ace – Angiotensin-converting enzyme in Danio rerio

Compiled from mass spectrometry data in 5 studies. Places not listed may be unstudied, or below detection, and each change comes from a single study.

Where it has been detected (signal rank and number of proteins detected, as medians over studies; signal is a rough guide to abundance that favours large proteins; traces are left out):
gut; #110 of 480 (1 study)
gastrointestinal tract; #270 of 1700 (1 study)
atrium; #1100 of 5300 (1 study)
larva; #1600 of 6000 (1 study)
larval trunk; #3900 of 6800 (1 study)